**Protein content of human OV81.2 ovarian cancer cells treated with DMSO vehicle (rows 1–211 of 7189)**

OV81.2 is a patient-derived human high-grade serous ovarian cancer cell line. Cells were treated with the DMSO vehicle alone for 24 hours as controls for the fungal metabolite wheldone. Whole cell pellets were sonicated in PBS and proteins were measured by label-free mass spectrometry.

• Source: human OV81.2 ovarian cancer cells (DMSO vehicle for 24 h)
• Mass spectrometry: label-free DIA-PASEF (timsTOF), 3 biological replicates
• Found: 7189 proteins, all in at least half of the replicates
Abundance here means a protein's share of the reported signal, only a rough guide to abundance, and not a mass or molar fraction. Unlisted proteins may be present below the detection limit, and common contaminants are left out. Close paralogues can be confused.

| Gene | Accession | Protein | Abundance (%) |
| --- | --- | --- | --- |
| H4C1 | P62805 | Histone H4 | 0.9 |
| TUBA1C | Q9BQE3 | Tubulin alpha-1C chain | 0.84 |
| ACTG1 | P63261 | Actin, cytoplasmic 2 | 0.77 |
| NQO1 | P15559 | NAD(P)H dehydrogenase [quinone] 1 | 0.75 |
| PPIA | P62937 | Peptidyl-prolyl cis-trans isomerase A | 0.66 |
| ANXA1 | P04083 | Annexin A1 | 0.65 |
| ALDOA | P04075 | Fructose-bisphosphate aldolase A | 0.6 |
| EEF1A1 | P68104 | Elongation factor 1-alpha 1 | 0.57 |
| HSPE1 | P61604 | 10 kDa heat shock protein, mitochondrial | 0.55 |
| ALDH1A1 | P00352 | Aldehyde dehydrogenase 1A1 | 0.53 |
| TUBB | P07437 | Tubulin beta chain | 0.47 |
| VIM | P08670 | Vimentin | 0.47 |
| HSP90AA1 | P07900 | Heat shock protein HSP 90-alpha | 0.45 |
| PKM | P14618 | Pyruvate kinase PKM | 0.44 |
| HSP90AB1 | P08238 | Heat shock protein HSP 90-beta | 0.44 |
| RPS27A | P62979 | Ubiquitin-ribosomal protein eS31 fusion protein | 0.43 |
| HSPA8 | P11142 | Heat shock cognate 71 kDa protein | 0.42 |
| GAPDH | P04406 | Glyceraldehyde-3-phosphate dehydrogenase | 0.41 |
| PRDX1 | Q06830 | Peroxiredoxin-1 | 0.39 |
| TPI1 | P60174 | Triosephosphate isomerase | 0.36 |
| LDHB | P07195 | L-lactate dehydrogenase B chain | 0.35 |
| SLC25A5 | P05141 | ADP/ATP translocase 2 | 0.34 |
| ENO1 | P06733 | Alpha-enolase | 0.33 |
| RAN | P62826 | GTP-binding nuclear protein Ran | 0.32 |
| RPS18 | P62269 | Small ribosomal subunit protein uS13 | 0.31 |
| RPL23 | P62829 | Large ribosomal subunit protein uL14 | 0.31 |
| NME1 | P15531 | Nucleoside diphosphate kinase A | 0.3 |
| H2BC4 | P62807 | Histone H2B type 1-C/E/F/G/I | 0.3 |
| RPS5 | P46782 | Small ribosomal subunit protein uS7 | 0.3 |
| TKT | P29401 | Transketolase | 0.29 |
| PGK1 | P00558 | Phosphoglycerate kinase 1 | 0.29 |
| EIF5A | P63241 | Eukaryotic translation initiation factor 5A-1 | 0.28 |
| CFL1 | P23528 | Cofilin-1 | 0.28 |
| PRDX6 | P30041 | Peroxiredoxin-6 | 0.27 |
| RPS12 | P25398 | Small ribosomal subunit protein eS12 | 0.27 |
| HNRNPU | Q00839 | Heterogeneous nuclear ribonucleoprotein U | 0.27 |
| RPL8 | P62917 | Large ribosomal subunit protein uL2 | 0.26 |
| MIF | P14174 | Macrophage migration inhibitory factor | 0.25 |
| RPS7 | P62081 | Small ribosomal subunit protein eS7 | 0.25 |
| RPL4 | P36578 | Large ribosomal subunit protein uL4 | 0.25 |
| HNRNPA1 | P09651 | Heterogeneous nuclear ribonucleoprotein A1 | 0.24 |
| EEF2 | P13639 | Elongation factor 2 | 0.24 |
| PTGES3 | Q15185 | Prostaglandin E synthase 3 | 0.23 |
| TPM4 | P67936 | Tropomyosin alpha-4 chain | 0.23 |
| CLTC | Q00610 | Clathrin heavy chain 1 | 0.23 |
| RPS9 | P46781 | Small ribosomal subunit protein uS4 | 0.23 |
| RPL30 | P62888 | Large ribosomal subunit protein eL30 | 0.22 |
| PABPC1 | P11940 | Polyadenylate-binding protein 1 | 0.22 |
| LDHA | P00338 | L-lactate dehydrogenase A chain | 0.22 |
| RPL18A | Q02543 | Large ribosomal subunit protein eL20 | 0.21 |
| RPL15 | P61313 | Large ribosomal subunit protein eL15 | 0.21 |
| RPS8 | P62241 | Small ribosomal subunit protein eS8 | 0.21 |
| RPS15A | P62244 | Small ribosomal subunit protein uS8 | 0.2 |
| HNRNPD | Q14103 | Heterogeneous nuclear ribonucleoprotein D0 | 0.2 |
| STIP1 | P31948 | Stress-induced-phosphoprotein 1 | 0.19 |
| HNRNPK | P61978 | Heterogeneous nuclear ribonucleoprotein K | 0.19 |
| PRDX3 | P30048 | Thioredoxin-dependent peroxide reductase, mitochondrial | 0.19 |
| HNRNPC | P07910 | Heterogeneous nuclear ribonucleoproteins C1/C2 | 0.19 |
| HSP90AA4P | Q58FG1 | Putative heat shock protein HSP 90-alpha A4 | 0.19 |
| SNRPG | P62308 | Small nuclear ribonucleoprotein G | 0.19 |
| CCT2 | P78371 | T-complex protein 1 subunit beta | 0.18 |
| PTBP1 | P26599 | Polypyrimidine tract-binding protein 1 | 0.18 |
| RPS13 | P62277 | Small ribosomal subunit protein uS15 | 0.18 |
| RPL32 | P62910 | Large ribosomal subunit protein eL32 | 0.18 |
| CCT6A | P40227 | T-complex protein 1 subunit zeta | 0.18 |
| RPL12 | P30050 | Large ribosomal subunit protein uL11 | 0.18 |
| P4HB | P07237 | Protein disulfide-isomerase | 0.17 |
| TPT1 | P13693 | Translationally-controlled tumor protein | 0.17 |
| CCT7 | Q99832 | T-complex protein 1 subunit eta | 0.17 |
| PPA1 | Q15181 | Inorganic pyrophosphatase | 0.17 |
| ANP32A | P39687 | Acidic leucine-rich nuclear phosphoprotein 32 family member A | 0.17 |
| RPL14 | P50914 | Large ribosomal subunit protein eL14 | 0.17 |
| TPM2 | P07951 | Tropomyosin beta chain | 0.17 |
| PGD | P52209 | 6-phosphogluconate dehydrogenase, decarboxylating | 0.17 |
| RPS10 | P46783 | Small ribosomal subunit protein eS10 | 0.17 |
| RPL27 | P61353 | Large ribosomal subunit protein eL27 | 0.16 |
| HNRNPA2B1 | P22626 | Heterogeneous nuclear ribonucleoproteins A2/B1 | 0.16 |
| IDH1 | O75874 | Isocitrate dehydrogenase [NADP] cytoplasmic | 0.16 |
| RPS20 | P60866 | Small ribosomal subunit protein uS10 | 0.16 |
| EIF4A1 | P60842 | Eukaryotic initiation factor 4A-I | 0.16 |
| STMN1 | P16949 | Stathmin | 0.16 |
| MSN | P26038 | Moesin | 0.16 |
| XRCC6 | P12956 | X-ray repair cross-complementing protein 6 | 0.16 |
| ANXA5 | P08758 | Annexin A5 | 0.16 |
| YWHAE | P62258 | 14-3-3 protein epsilon | 0.16 |
| RPL7A | P62424 | Large ribosomal subunit protein eL8 | 0.15 |
| PGAM1 | P18669 | Phosphoglycerate mutase 1 | 0.15 |
| GPI | P06744 | Glucose-6-phosphate isomerase | 0.15 |
| HNRNPH1 | P31943 | Heterogeneous nuclear ribonucleoprotein H | 0.15 |
| NACA | E9PAV3 | Nascent polypeptide-associated complex subunit alpha, muscle-specific form | 0.15 |
| RACK1 | P63244 | Small ribosomal subunit protein RACK1 | 0.15 |
| EEF1G | P26641 | Elongation factor 1-gamma | 0.15 |
| RPS3A | P61247 | Small ribosomal subunit protein eS1 | 0.15 |
| HNRNPA3 | P51991 | Heterogeneous nuclear ribonucleoprotein A3 | 0.15 |
| FASN | P49327 | Fatty acid synthase | 0.15 |
| NPM1 | P06748 | Nucleophosmin | 0.15 |
| PPIB | P23284 | Peptidyl-prolyl cis-trans isomerase B | 0.15 |
| TUBA4A | P68366 | Tubulin alpha-4A chain | 0.15 |
| ANP32B | Q92688 | Acidic leucine-rich nuclear phosphoprotein 32 family member B | 0.14 |
| H1-4 | P10412 | Histone H1.4 | 0.14 |
| DNAJA1 | P31689 | DnaJ homolog subfamily A member 1 | 0.14 |
| PFN1 | P07737 | Profilin-1 | 0.14 |
| SET | Q01105 | Protein SET | 0.14 |
| CCT5 | P48643 | T-complex protein 1 subunit epsilon | 0.14 |
| UBE2L3 | P68036 | Ubiquitin-conjugating enzyme E2 L3 | 0.14 |
| RPS11 | P62280 | Small ribosomal subunit protein uS17 | 0.14 |
| MTAP | Q13126 | S-methyl-5'-thioadenosine phosphorylase | 0.14 |
| NCL | P19338 | Nucleolin | 0.14 |
| YWHAZ | P63104 | 14-3-3 protein zeta/delta | 0.14 |
| HSPD1 | P10809 | 60 kDa heat shock protein, mitochondrial | 0.14 |
| KHDRBS1 | Q07666 | KH domain-containing, RNA-binding, signal transduction-associated protein 1 | 0.14 |
| PAICS | P22234 | Bifunctional phosphoribosylaminoimidazole carboxylase/phosphoribosylaminoimidazole succinocarboxamide synthetase | 0.13 |
| MRTO4 | Q9UKD2 | mRNA turnover protein 4 homolog | 0.13 |
| HSPA5 | P11021 | Endoplasmic reticulum chaperone BiP | 0.13 |
| RANBP1 | P43487 | Ran-specific GTPase-activating protein | 0.13 |
| GLO1 | Q04760 | Lactoylglutathione lyase | 0.13 |
| H2AC21 | Q8IUE6 | Histone H2A type 2-B | 0.13 |
| TUFM | P49411 | Elongation factor Tu, mitochondrial | 0.13 |
| HMOX1 | P09601 | Heme oxygenase 1 | 0.13 |
| HSPA2 | P54652 | Heat shock-related 70 kDa protein 2 | 0.13 |
| TCP1 | P17987 | T-complex protein 1 subunit alpha | 0.13 |
| NUDC | Q9Y266 | Nuclear migration protein nudC | 0.13 |
| RPL6 | Q02878 | Large ribosomal subunit protein eL6 | 0.13 |
| PSMA7 | O14818 | Proteasome subunit alpha type-7 | 0.13 |
| RTN4 | Q9NQC3 | Reticulon-4 | 0.13 |
| MYH9 | P35579 | Myosin-9 | 0.13 |
| ATP5F1B | P06576 | ATP synthase F(1) complex subunit beta, mitochondrial | 0.13 |
| RPL17 | P18621 | Large ribosomal subunit protein uL22 | 0.13 |
| CCT3 | P49368 | T-complex protein 1 subunit gamma | 0.13 |
| HSPA9 | P38646 | Stress-70 protein, mitochondrial | 0.12 |
| GSTP1 | P09211 | Glutathione S-transferase P | 0.12 |
| CCT4 | P50991 | T-complex protein 1 subunit delta | 0.12 |
| NME2 | P22392 | Nucleoside diphosphate kinase B | 0.12 |
| RPS2 | P15880 | Small ribosomal subunit protein uS5 | 0.12 |
| DDT | P30046 | D-dopachrome decarboxylase | 0.12 |
| DHX9 | Q08211 | ATP-dependent RNA helicase A | 0.12 |
| UBE2D2 | P62837 | Ubiquitin-conjugating enzyme E2 D2 | 0.12 |
| AKR1C3 | P42330 | Aldo-keto reductase family 1 member C3 | 0.12 |
| MDH1 | P40925 | Malate dehydrogenase, cytoplasmic | 0.12 |
| TXNRD1 | Q16881 | Thioredoxin reductase 1, cytoplasmic | 0.12 |
| CAPZA1 | P52907 | F-actin-capping protein subunit alpha-1 | 0.12 |
| UCHL1 | P09936 | Ubiquitin carboxyl-terminal hydrolase isozyme L1 | 0.12 |
| PRDX2 | P32119 | Peroxiredoxin-2 | 0.12 |
| LRRC59 | Q96AG4 | Leucine-rich repeat-containing protein 59 | 0.12 |
| ANP32E | Q9BTT0 | Acidic leucine-rich nuclear phosphoprotein 32 family member E | 0.12 |
| CACYBP | Q9HB71 | Calcyclin-binding protein | 0.12 |
| FBL | P22087 | rRNA 2'-O-methyltransferase fibrillarin | 0.12 |
| GSR | P00390 | Glutathione reductase, mitochondrial | 0.12 |
| DDX39B | Q13838 | Spliceosome RNA helicase DDX39B | 0.11 |
| ACTA1 | P68133 | Actin, alpha skeletal muscle | 0.11 |
| RPL27A | P46776 | Large ribosomal subunit protein uL15 | 0.11 |
| PSAT1 | Q9Y617 | Phosphoserine aminotransferase | 0.11 |
| ANXA2 | P07355 | Annexin A2 | 0.11 |
| KRT7 | P08729 | Keratin, type II cytoskeletal 7 | 0.11 |
| RPS4X | P62701 | Small ribosomal subunit protein eS4, X isoform | 0.11 |
| RPA3 | P35244 | Replication protein A 14 kDa subunit | 0.11 |
| DBI | P07108 | Acyl-CoA-binding protein | 0.11 |
| EIF2S3 | P41091 | Eukaryotic translation initiation factor 2 subunit 3 | 0.11 |
| HSP90AB4P | Q58FF6 | Putative heat shock protein HSP 90-beta 4 | 0.11 |
| CYB5B | O43169 | Cytochrome b5 type B | 0.11 |
| RPL10A | P62906 | Large ribosomal subunit protein uL1 | 0.11 |
| PHGDH | O43175 | D-3-phosphoglycerate dehydrogenase | 0.11 |
| PPP2R1A | P30153 | Serine/threonine-protein phosphatase 2A 65 kDa regulatory subunit A alpha isoform | 0.11 |
| SFPQ | P23246 | Splicing factor, proline- and glutamine-rich | 0.11 |
| CCT8 | P50990 | T-complex protein 1 subunit theta | 0.11 |
| PSMD6 | Q15008 | 26S proteasome non-ATPase regulatory subunit 6 | 0.11 |
| RPL21 | P46778 | Large ribosomal subunit protein eL21 | 0.1 |
| ATP5F1A | P25705 | ATP synthase F(1) complex subunit alpha, mitochondrial | 0.1 |
| PPP1CA | P62136 | Serine/threonine-protein phosphatase PP1-alpha catalytic subunit | 0.1 |
| HNRNPAB | Q99729 | Heterogeneous nuclear ribonucleoprotein A/B | 0.1 |
| TXN | P10599 | Thioredoxin | 0.1 |
| RPL7 | P18124 | Large ribosomal subunit protein uL30 | 0.1 |
| RPL10 | P27635 | Large ribosomal subunit protein uL16 | 0.1 |
| RBBP7 | Q16576 | Histone-binding protein RBBP7 | 0.1 |
| HMGB1 | P09429 | High mobility group protein B1 | 0.1 |
| PRDX5 | P30044 | Peroxiredoxin-5, mitochondrial | 0.1 |
| CLIC1 | O00299 | Chloride intracellular channel protein 1 | 0.1 |
| VCP | P55072 | Transitional endoplasmic reticulum ATPase | 0.1 |
| GSTO1 | P78417 | Glutathione S-transferase omega-1 | 0.1 |
| SNRPB | P14678 | Small nuclear ribonucleoprotein-associated proteins B and B' | 0.099 |
| MDH2 | P40926 | Malate dehydrogenase, mitochondrial | 0.099 |
| H2AZ1/H2AZ2 | P0C0S5 | Histone H2A.Z | 0.099 |
| SYNCRIP | O60506 | Heterogeneous nuclear ribonucleoprotein Q | 0.098 |
| YWHAQ | P27348 | 14-3-3 protein theta | 0.097 |
| HSP90B1 | P14625 | Endoplasmin | 0.097 |
| AHCY | P23526 | Adenosylhomocysteinase | 0.097 |
| MAGOHB | Q96A72 | Protein mago nashi homolog 2 | 0.097 |
| HNRNPH3 | P31942 | Heterogeneous nuclear ribonucleoprotein H3 | 0.096 |
| EIF6 | P56537 | Eukaryotic translation initiation factor 6 | 0.096 |
| HNRNPL | P14866 | Heterogeneous nuclear ribonucleoprotein L | 0.096 |
| PSMB2 | P49721 | Proteasome subunit beta type-2 | 0.095 |
| PSMA6 | P60900 | Proteasome subunit alpha type-6 | 0.094 |
| FUBP1 | Q96AE4 | Far upstream element-binding protein 1 | 0.094 |
| RPL3 | P39023 | Large ribosomal subunit protein uL3 | 0.093 |
| RPS16 | P62249 | Small ribosomal subunit protein uS9 | 0.093 |
| RPS3 | P23396 | Small ribosomal subunit protein uS3 | 0.093 |
| DDX3X | O00571 | ATP-dependent RNA helicase DDX3X | 0.093 |
| CALR | P27797 | Calreticulin | 0.093 |
| RPL9 | P32969 | Large ribosomal subunit protein uL6 | 0.093 |
| NAP1L1 | P55209 | Nucleosome assembly protein 1-like 1 | 0.092 |
| SSR4 | P51571 | Translocon-associated protein subunit delta | 0.092 |
| DUT | P33316 | Deoxyuridine 5'-triphosphate nucleotidohydrolase, mitochondrial | 0.091 |
| HDGF | P51858 | Hepatoma-derived growth factor | 0.09 |
| RPL13A | P40429 | Large ribosomal subunit protein uL13 | 0.09 |
| SRSF3 | P84103 | Serine/arginine-rich splicing factor 3 | 0.09 |
| CSE1L | P55060 | Exportin-2 | 0.088 |
| RPS27 | P42677 | Small ribosomal subunit protein eS27 | 0.088 |
| UBA1 | P22314 | Ubiquitin-like modifier-activating enzyme 1 | 0.088 |
| RPN1 | P04843 | Dolichyl-diphosphooligosaccharide--protein glycosyltransferase subunit 1 | 0.088 |
| H2AC20/H2AC18 | Q16777 | Histone H2A type 2-C | 0.087 |
| KHSRP | Q92945 | Far upstream element-binding protein 2 | 0.087 |

Compared with many cultured lines, glycolytic enzymes rank high in this list: aldolase A, GAPDH, triosephosphate isomerase, enolase, PGK1 and lactate dehydrogenase. The detoxifying enzymes NQO1 and ALDH1A1 are among the ten most abundant proteins.